# IWS1 – Protein IWS1 homolog, Homo sapiens (entries 1 to 260 of 780)

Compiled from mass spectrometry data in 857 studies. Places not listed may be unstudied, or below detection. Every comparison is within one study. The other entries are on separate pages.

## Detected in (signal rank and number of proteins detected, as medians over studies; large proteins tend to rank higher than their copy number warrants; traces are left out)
OMM2.3 cells  #180 of 3300 (1 study)
HMC3 cells  #920 of 8100 (2 studies, 130 to 1700)
osteosarcoma cells  #970 of 7100 (1 study)
neural stem cells  #1100 of 8400 (2 studies, 960 to 1300)
iPSC-derived retinal pigment epithelium  #1100 of 7600 (1 study)
LM3 cells  #880 of 5300 (1 study)
embryoid bodies  #1000 of 7200 (1 study)
stem cell-derived cerebral organoids  #1000 of 5600 (1 study)
fibroblasts (Homo sapiens with Human betaherpesvirus 5)  #1200 of 6900 (1 study)
RC-K8 cells  #1300 of 7800 (1 study)
OCI-Ly1 cells  #1400 of 7900 (1 study)
melanoma  #1400 of 7400 (2 studies, 930 to 1800)
NCI-H929 cells  #1500 of 8500 (1 study)
giant cell tumor of bone cells  #1400 of 7000 (1 study)
trophectoderm-like cells  #1500 of 8600 (1 study)
Merkel cell carcinoma xenograft tumor (Homo sapiens with Mus musculus)  #1700 of 11000 (1 study)
T-ALL cells  #1200 of 4800 (2 studies, 920 to 1400)
EGI-1 cells  #1300 of 5800 (1 study)
T2 cells  #1200 of 4700 (1 study)
pluripotent stem cells  #1300 of 5600 (1 study)
EA.hy926 cells  #1600 of 7900 (2 studies, 1400 to 1700)
cholangiocytes  #1500 of 7500 (1 study)
SEM cells  #1600 of 8100 (1 study)
cancer cell lines  #1500 of 6900 (2 studies, 1400 to 1500)
lymphoma cell lines  #1700 of 9100 (1 study)
induced hepatocytes  #1400 of 5900 (1 study)
TEX cells  #1500 of 6800 (1 study)
CD4+ T cells  #1600 of 7700 (2 studies, 1400 to 1800)
mammary epithelial and breast cancer cell lines  #1200 of 4300 (1 study)
LNCaP AI cells  #1600 of 6700 (1 study)
bone marrow mesenchymal stem cells  #1600 of 7100 (1 study)
induced pluripotent stem cells  #1600 of 7300 (17 studies, middle half 1200 to 2000)
A431/CCKBR cells  #1100 of 3500 (1 study)
MNT-1 cells  #1500 of 5800 (2 studies, 1300 to 1700)
Flp-In 293 cells  #1700 of 7700 (1 study)
iPSC-derived cardiomyocyte differentiation culture  #1300 of 4400 (1 study)
urothelial cells (Homo sapiens with BK polyomavirus)  #1700 of 7500 (1 study)
HSC-6 cells  #1100 of 3200 (1 study)
KM12 cells  #1400 of 5500 (2 studies, 920 to 2000)
urothelial cells  #1700 of 7500 (1 study)
renal proximal tubular epithelial cells  #1700 of 7500 (1 study)
embryonic stem cells  #1800 of 8100 (4 studies, 1600 to 3200)
SNU-C5 cells (Homo sapiens with Escherichia coli)  #1900 of 9100 (1 study)
BE(2)-C cells  #1700 of 7400 (1 study)
osteoblasts  #1700 of 7100 (1 study)
Hep3B2.1-7 cells  #1600 of 6600 (1 study)
A2780 cells  #1600 of 6100 (4 studies, 1400 to 1900)
OPM-2 cells  #1800 of 8100 (1 study)
Kasumi-1 cells  #1400 of 4500 (3 studies, 1200 to 2300)
HEK293 Flp-In cells  #1900 of 8400 (1 study)
MEG-01 cells  #1700 of 7300 (2 studies)
SU.86.86 cells  #1800 of 7900 (1 study)
NT2 cells  #1600 of 6100 (2 studies, 890 to 2300)
BLM cells  #1800 of 7700 (1 study)
iPSC-derived neuronal cells  #1800 of 7600 (1 study)
renal proximal tubular epithelial cells (Homo sapiens with BK polyomavirus)  #1800 of 7500 (1 study)
NCI-H292 cells  #1600 of 6000 (1 study)
pericytes (Homo sapiens with Severe acute respiratory syndrome coronavirus 2)  #1700 of 6500 (1 study)
cerebral organoids  #1700 of 6500 (6 studies, 1100 to 2500)
LPS141 cells  #1700 of 6600 (1 study)
Huh7 cells (Homo sapiens with Severe acute respiratory syndrome coronavirus 2)  #1600 of 5900 (2 studies, 1300 to 1900)
SNU-C5 cells  #1900 of 8000 (1 study)
pericytes (Homo sapiens with Human immunodeficiency virus 1 with Severe acute respiratory syndrome coronavirus 2)  #1700 of 6500 (1 study)
head and neck squamous cell carcinoma tumor  #2000 of 9200 (1 study)
medulloblastoma tumor  #1900 of 8300 (1 study)
JeKo-1 cells  #1600 of 5500 (1 study)
hTERT RPE-1 cells  #1800 of 7100 (3 studies, 1000 to 2300)
SKOV3-IP1 cells  #1700 of 6300 (1 study)
MOLT-4 cells  #1600 of 5600 (2 studies, 1200 to 2000)
hematopoietic stem cells  #1300 of 3500 (1 study)
HAP1 cells  #1800 of 7100 (11 studies, middle half 1500 to 2000)
Panc 10.05 cells  #1600 of 5500 (1 study)
THP-1 cells  #1700 of 5900 (12 studies, middle half 1300 to 2000)
AC16 cells  #1800 of 6500 (2 studies, 1600 to 1900)
HFFF-TERT fibroblasts  #1800 of 6900 (2 studies, 1700 to 1900)
HFFF-TERT fibroblasts (Homo sapiens with Vaccinia virus)  #1800 of 6900 (2 studies)
AC16 cells (Homo sapiens with Severe acute respiratory syndrome coronavirus 2)  #1500 of 4400 (1 study)
imBMEP-A cells  #1300 of 3500 (1 study)
A-498 cells  #1900 of 7400 (1 study)
KYSE-270 cells  #2000 of 8300 (1 study)
NB1 cells  #2000 of 8300 (2 studies, 1400 to 2600)
1321N1 cells  #2300 of 11000 (1 study)
neuroblastoma cells  #1400 of 3800 (1 study)
pelvis bone marrow  #1600 of 5500 (1 study)
293T cells (Homo sapiens with Severe acute respiratory syndrome coronavirus 2)  #1900 of 7600 (1 study)
HFF-1 cells (Homo sapiens with Human betaherpesvirus 5)  #1600 of 5100 (1 study)
HCT-15 cells  #1700 of 5900 (2 studies, 1100 to 2300)
iPSC-derived neurons  #1900 of 6900 (5 studies, 560 to 2900)
ACH-3P cells  #1200 of 2600 (1 study)
OV81.2 cells  #1900 of 7200 (1 study)
pancreatic cancer cell lines  #1300 of 3500 (1 study)
JHOC-5 cells  #1900 of 6900 (2 studies, 1800 to 1900)
SK-MEL-2 cells  #1800 of 6600 (1 study)
iPSC-derived neural cells  #2100 of 8300 (1 study)
HepG2 cells  #1800 of 6000 (20 studies, middle half 1400 to 2500)
NALM-6 cells  #2100 of 8100 (1 study)
Hs 578T cells  #1700 of 5600 (2 studies, 1100 to 2300)
choroid plexus organoids  #1800 of 6300 (1 study)
KCNR cells  #2200 of 8700 (1 study)
neural progenitor cells  #2000 of 7300 (3 studies, 560 to 2900)
H1299 cells  #2000 of 7300 (3 studies, 1800 to 2000)
induced neurons  #1900 of 6700 (4 studies, 400 to 3500)
OKF6/TERT1 cells  #1500 of 4100 (1 study)
SK-MEL-147 cells  #2100 of 8000 (1 study)
JJN-3 cells  #2200 of 8400 (1 study)
intermediate monocytes  #1500 of 4100 (1 study)
B cells  #1600 of 4900 (2 studies, 1300 to 2000)
H460 cells  #1600 of 4800 (2 studies, 1600 to 1700)
cancer-associated fibroblasts  #1900 of 6700 (2 studies, 1800 to 2100)
medulloblastoma  #2100 of 7700 (2 studies, 1900 to 2300)
BeWo b30 cells  #1500 of 4000 (1 study)
BT-549 cells  #2000 of 7000 (3 studies, 1000 to 2400)
HaCaT cells (Homo sapiens with Human alphaherpesvirus 1)  #1800 of 5800 (1 study)
AsPC-1 cells  #1800 of 5300 (2 studies, 1700 to 1800)
LP-1 cells  #2200 of 8100 (1 study)
Jurkat cells  #1800 of 5600 (19 studies, middle half 1700 to 2100)
MM.1S cells  #1800 of 5600 (8 studies, middle half 1700 to 2600)
iPSC-derived macrophages  #2100 of 7200 (2 studies, 1600 to 2500)
Calu-3 cells  #2100 of 7400 (2 studies, 1600 to 2700)
iPSC-derived midbrain progenitor cells  #2000 of 6700 (1 study)
SF188 cells  #1300 of 2800 (1 study)
Mast97 cells  #2300 of 8700 (1 study)
RD cells  #2200 of 7700 (2 studies, 2100 to 2200)
SiHa cells (Homo sapiens with Human papillomavirus type 16)  #1500 of 3900 (1 study)
THP-1 macrophages (Homo sapiens with Vaccinia virus)  #2100 of 7200 (1 study)
ERα-CALUX cells  #1700 of 4700 (1 study)
KM12C cells  #2000 of 6800 (1 study)
iPSC-derived endothelial cells  #2000 of 6700 (1 study)
HD-MB03 cells  #1600 of 4300 (2 studies, 1500 to 1800)
lung adenocarcinoma cells  #2100 of 7100 (2 studies, 1200 to 3000)
OV231 cells  #2100 of 7200 (1 study)
kidney organoids  #1500 of 3500 (1 study)
colon cancer cells  #2000 of 6100 (1 study)
DKFZ-BT40 cells  #1900 of 5600 (1 study)
WaGa cells (Homo sapiens with Merkel cell polyomavirus)  #1600 of 4200 (1 study)
MDA-MB-436 cells  #1000 of 1600 (1 study)
SH-SY5Y cells  #2200 of 7500 (11 studies, middle half 2000 to 2400)
KM12SM cells  #2100 of 6700 (1 study)
KMS-34 cells  #1700 of 4700 (1 study)
A431 cells  #2200 of 8000 (2 studies, 2100 to 2400)
HMy2.C1R cells  #2200 of 7700 (1 study)
HFFF-TERT fibroblasts (Homo sapiens with human cytomegalovirus)  #1900 of 5800 (1 study)
LN-18 cells  #1200 of 2300 (1 study)
Panc-1 cells  #2100 of 6600 (5 studies, 1500 to 3100)
MAST109 cells  #2400 of 8700 (1 study)
THP-1 cells (Homo sapiens with Semliki Forest virus)  #1800 of 4900 (1 study)
IMR-90 cells  #2200 of 7500 (1 study)
H441 cells  #2200 of 7600 (3 studies, 540 to 3500)
cultured cancer cells  #2300 of 8300 (1 study)
Huh7 cells (Homo sapiens with SARS coronavirus)  #2100 of 6500 (1 study)
Ramos cells  #2100 of 6600 (3 studies, 2000 to 2700)
293T cells  #1900 of 5400 (2 studies)
iPSC-derived cardiomyocytes  #2000 of 6100 (6 studies, 1100 to 2700)
N/TERT-1 keratinocytes  #2100 of 6900 (1 study)
SW620 cells  #2100 of 6700 (4 studies, 1800 to 2200)
GP2d cells  #2000 of 6200 (1 study)
SK-MEL-28 cells  #2200 of 7000 (2 studies, 2000 to 2300)
1BR3-hTERT cells  #2200 of 7400 (1 study)
HFF-1 cells  #2200 of 7200 (2 studies, 1600 to 2800)
Huh7 cells  #2200 of 7400 (9 studies, middle half 1800 to 2400)
SCC-25 cells  #1500 of 3300 (1 study)
iPSC-derived microglia  #2100 of 6700 (2 studies, 1900 to 2400)
SW1990 cells  #2200 of 7000 (1 study)
cultured breast cell line  #2200 of 6900 (1 study)
SK-N-BE(2) cells (Homo sapiens with Human alphaherpesvirus 3)  #2000 of 5600 (1 study)
activated CD4+ T cells  #1600 of 3400 (1 study)
DAOY cells  #2000 of 5900 (2 studies, 1900 to 2200)
H9 embryonic stem cells  #1800 of 4600 (1 study)
U1 cells (Homo sapiens with Human immunodeficiency virus 1)  #2100 of 6400 (1 study)
pancreatic cancer cells  #2100 of 6300 (3 studies, 1500 to 3200)
thymus  #1500 of 3100 (1 study)
NT2-D1 cells  #1900 of 4800 (1 study)
fibroblasts (Homo sapiens with Murine respirovirus)  #2300 of 7300 (1 study)
A549 cells (Homo sapiens with Simian adenovirus Y25 with Severe acute respiratory syndrome coronavirus 2)  #2200 of 6400 (1 study)
HEK293T cells (Homo sapiens with Severe acute respiratory syndrome coronavirus 2)  #2000 of 5200 (1 study)
HEK293 cells  #2100 of 6100 (43 studies, middle half 1800 to 2500)
aortic smooth muscle cells  #2000 of 5300 (1 study)
A549 cells (Homo sapiens with Human adenovirus C serotype 5)  #2000 of 5600 (1 study)
memory T cells  #2000 of 5500 (1 study)
HSMM-C3 cells  #1700 of 4100 (1 study)
fibroblasts  #2200 of 6800 (5 studies, 1500 to 3300)
SW480 cells  #2300 of 6900 (7 studies, 1500 to 3500)
MRC-5 cells  #1900 of 4700 (2 studies, 1300 to 2400)
HCCLM3 cells  #2100 of 5800 (1 study)
cortical plate  #1400 of 2600 (1 study)
bone marrow plasma cells  #2100 of 5900 (1 study)
hESC-derived organoids  #2300 of 7200 (1 study)
LNCaP cells  #2200 of 6300 (5 studies, 1500 to 3400)
peripheral blood leukemia cells  #2100 of 5600 (3 studies, 1900 to 2500)
naive T cells  #2000 of 5400 (1 study)
COR-L24 cells  #2500 of 8500 (1 study)
glioma stem cells  #2500 of 8500 (2 studies, 1900 to 3200)
stem cell-derived islets  #1900 of 4700 (1 study)
HaCaT cells  #2300 of 7100 (4 studies, 1100 to 3200)
CD8+ CAR-T cells  #2200 of 6400 (1 study)
brain endothelial cells  #2600 of 8500 (1 study)
T-REx-293 cells  #2300 of 7100 (2 studies, 2100 to 2500)
PNT1A cells  #2000 of 5300 (1 study)
Ewing sarcoma xenograft tumors (Homo sapiens with Mus musculus)  #2100 of 5600 (1 study)
Caco-2 cells (Homo sapiens with Severe acute respiratory syndrome coronavirus 2)  #2000 of 5100 (4 studies, 1500 to 2300)
RPMI-8226 cells  #2200 of 6200 (2 studies, 1900 to 2500)
iPSC-derived astrocytes (Homo sapiens with JC polyomavirus)  #2400 of 7600 (1 study)
fibroblasts (Homo sapiens with human cytomegalovirus)  #2300 of 6600 (1 study)
IGROV1 cells  #2000 of 5200 (1 study)
MKL-1 cells (Homo sapiens with Merkel cell polyomavirus)  #1700 of 3900 (1 study)
PeTa cells  #1700 of 3700 (1 study)
RKO cells  #2000 of 5200 (7 studies, 1500 to 3100)
MD55A3 cells  #2400 of 7700 (1 study)
HCT116 cells  #2100 of 5800 (27 studies, middle half 1800 to 2500)
PEO1 cells  #2200 of 6300 (1 study)
pericytes  #2300 of 6500 (1 study)
A375R cells  #2100 of 5600 (1 study)
skin tumor  #2300 of 6500 (1 study)
PSN1 cells  #2700 of 8900 (1 study)
ventricular zone  #1400 of 2600 (1 study)
K562 cells  #2200 of 6100 (21 studies, middle half 1700 to 2500)
gastric cancer cell lines  #2400 of 7500 (1 study)
A549 cells  #2300 of 6700 (22 studies, middle half 2000 to 2600)
NCI-H2030 cells  #2100 of 5600 (2 studies, 1800 to 2400)
MelJuSo cells  #2000 of 5000 (2 studies, 1800 to 2200)
HT-29 cells  #2400 of 7100 (6 studies, 1500 to 3100)
peripheral blood AML blasts  #2100 of 5500 (1 study)
AMO-1 cells  #2100 of 5300 (1 study)
aortic endothelial cells  #2600 of 8600 (1 study)
SNU-423 cells  #2300 of 6600 (1 study)
HUVEC  #2500 of 7500 (4 studies, 2300 to 3000)
HEK293T cells  #2100 of 5600 (37 studies, middle half 1800 to 2600)
A549-hACE2 cells  #2300 of 6700 (1 study)
HK-2 cells (Homo sapiens with Severe acute respiratory syndrome coronavirus 2)  #1900 of 4300 (1 study)
NCI-H1975 cells  #2100 of 5500 (2 studies, 1600 to 2700)
MCF-7 cells  #2300 of 6100 (22 studies, middle half 1900 to 2600)
colorectal tumor  #2600 of 8000 (2 studies, 1600 to 3500)
A549-hACE2 cells (Homo sapiens with Severe acute respiratory syndrome coronavirus 2)  #2400 of 6700 (1 study)
MIA PaCa-2 cells  #2200 of 5600 (8 studies, middle half 2000 to 2500)
brain microvascular endothelial cells  #2100 of 5300 (3 studies, 2000 to 2700)
endothelial colony forming cells  #2600 of 8300 (1 study)
NCI-H838 cells  #1600 of 3100 (1 study)
SK-N-BE(2) cells  #2300 of 6600 (2 studies, 2000 to 2700)
peripheral blood mononuclear cells  #2200 of 5900 (3 studies, 2200 to 3000)
HEK293A cells  #1900 of 4400 (1 study)
RD cells (Homo sapiens with Enterovirus A71)  #1500 of 2600 (1 study)
Caco-2 cells  #2100 of 5200 (5 studies, 1500 to 2600)
mesenchymal stem cells  #2400 of 6900 (2 studies, 1500 to 3300)
Patu-T cells  #1500 of 2800 (1 study)
LUHMES cells  #2000 of 4700 (2 studies, 2000 to 2100)
BJ-5ta cells  #2300 of 6400 (1 study)
MV4-11 cells  #2400 of 6700 (5 studies, 1800 to 2900)
QBI-293 cells  #2400 of 7000 (1 study)
LS180 cells  #3100 of 11000 (1 study)
iPSC-derived cardiac cells  #2400 of 6800 (1 study)
dermal microvascular endothelial cells  #2400 of 6700 (2 studies, 1700 to 3100)
foreskin fibroblasts  #2500 of 7200 (1 study)
astrocytes (Homo sapiens with Human immunodeficiency virus 1 with Severe acute respiratory syndrome coronavirus 2)  #2200 of 5600 (1 study)
induced regulatory T cells  #1700 of 3500 (1 study)
kidney endothelial cells  #2700 of 8500 (1 study)
OVCAR-3 cells  #2800 of 8700 (2 studies, 2000 to 3500)
OCI-AML2 cells  #2100 of 5200 (2 studies, 1700 to 2600)
T cells  #1800 of 3900 (6 studies, 1200 to 2600)
SK-N-SH cells (Homo sapiens with Severe acute respiratory syndrome coronavirus 2)  #2000 of 4600 (1 study)
GSC456 glioblastoma stem cells  #2500 of 7000 (1 study)